Rattus norvegicus Pin1 – Peptidyl-prolyl cis-trans isomerase

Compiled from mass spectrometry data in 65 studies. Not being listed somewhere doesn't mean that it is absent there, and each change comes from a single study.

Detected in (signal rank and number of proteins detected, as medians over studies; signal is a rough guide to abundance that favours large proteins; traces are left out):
cerebral cortex  rank 330 of 3900 (1 study)
brain  rank 460 of 3000 (4 studies, 340 to 900)
spinal cord  rank 700 of 6700 (2 studies, 620 to 770)
nucleus accumbens  rank 670 of 5900 (2 studies, 500 to 840)
medial amygdala  rank 600 of 4500 (1 study)
cerebellar white matter  rank 650 of 4900 (1 study)
cultured neuronal cells  rank 780 of 6300 (1 study)
spinal dorsal horn  rank 410 of 1700 (1 study)
INS-1 cells  rank 700 of 5000 (1 study)
neocortex  rank 620 of 3300 (1 study)
cortical neurons  rank 650 of 3300 (2 studies, 500 to 800)
INS-1E cells  rank 900 of 6300 (2 studies, 590 to 1200)
cardiomyocytes  rank 730 of 3500 (2 studies, 530 to 930)
astrocytes  rank 760 of 3700 (1 study)
hippocampus  rank 870 of 4200 (10 studies, middle half 670 to 1200)
PC12 cells  rank 870 of 3700 (2 studies, 720 to 1000)
NR8383 cells  rank 1200 of 6000 (1 study)
visual cortex  rank 700 of 1900 (1 study)
cerebellum molecular layer  rank 1200 of 5100 (1 study)
left atrium  rank 1400 of 5600 (1 study)
frontal cortex  rank 1400 of 5800 (2 studies, 410 to 2400)
right ventricle  rank 1300 of 5300 (1 study)
thymus  rank 1200 of 3800 (1 study)
heart left ventricle  rank 1100 of 3300 (4 studies, 1100 to 1700)
cardiac fibroblasts  rank 1100 of 2800 (1 study)
kidney tubules  rank 1600 of 5900 (1 study)
testis  rank 1400 of 4400 (2 studies, 1300 to 1400)
right atrium  rank 1600 of 5700 (1 study)
skeletal muscle  rank 1300 of 3400 (1 study)
kidney  rank 1800 of 6500 (2 studies, 1200 to 2300)
left ventricle  rank 1700 of 5400 (1 study)
ovary  rank 1100 of 2400 (1 study)
glomerulus  rank 1800 of 6200 (1 study)
heart primordium  rank 2100 of 7200 (1 study)
heart  rank 1800 of 4400 (5 studies, 840 to 2500)
RCS cells  rank 1600 of 3400 (1 study)
liver  rank 1800 of 4100 (3 studies, 1400 to 2200)
primitive heart tube  rank 2400 of 7100 (1 study)
primary hepatocytes  rank 1400 of 2200 (1 study)
bone marrow mesenchymal stromal cells  rank 2700 of 7300 (1 study)
spermatocytes  rank 2200 of 4300 (1 study)
neurointermediate lobe of pituitary  rank 2800 of 7400 (2 studies, 2700 to 3000)
spermatids  rank 2200 of 4200 (1 study)
medial prefrontal cortex  rank 2400 of 4500 (1 study)
lung  rank 3300 of 7600 (2 studies, 2400 to 4100)
atrial cardiomyocytes  rank 2700 of 4400 (1 study)

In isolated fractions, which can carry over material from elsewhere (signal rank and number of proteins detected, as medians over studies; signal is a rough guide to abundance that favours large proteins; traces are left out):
INS-1E cells, cytoplasm  rank 230 of 6800 (1 study)
hippocampus, synaptoneurosomes  rank 580 of 3800 (1 study)
INS-1E cells, membranes  rank 2400 of 9300 (1 study)

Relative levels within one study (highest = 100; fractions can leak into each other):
skeletal muscle 100, testis 100, kidney 49, lung 43
tumor cell spheroids 100, angiotumoroids 51, microvascular fragment spheroids 47
fractions of INS-1E cells: cytoplasm 100, whole 26, membranes 5, nucleus 3

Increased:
membrane-enriched fraction of rat L6 myoblast cell line differentiated into myotubes; 3 days of differentiation vs undifferentiated myoblasts: 1.5x (n=3)
membrane-enriched fraction of rat L6 myoblast cell line differentiated into myotubes; 7-day myotubes vs undifferentiated myoblasts: 2x (n=3)

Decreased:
angiotumoroids of primary rat breast tumor cells co-cultured with adipose-derived microvascular fragments in low-attachment culture vs spheroids of primary rat breast tumor cells grown in low-attachment culture; angiotumoroid (tumor cells plus microvascular fragments) vs tumor cell spheroid: 2x (n=4)
rat RCS chondrosarcoma cells; Torin1 vs untreated, Tex264 knockout: 2.4x (n=4)

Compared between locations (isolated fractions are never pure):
Rattus norvegicus; brain vs liver: 3.4x higher (n=3)
Rattus norvegicus INS-1E cells; cytoplasm vs total lysate: 2.7x higher (n=3)
Rattus norvegicus INS-1E cells; membrane fraction vs total lysate: 7x lower (n=3)
Rattus norvegicus INS-1E cells; nucleus vs total lysate: 11x lower (n=3)
Rattus norvegicus; leg muscle vs kidney: 2.2x higher (n=4)
Rattus norvegicus; testis vs kidney: 2.1x higher (n=4)
Rattus norvegicus; testis vs liver: 2.1x higher (n=3)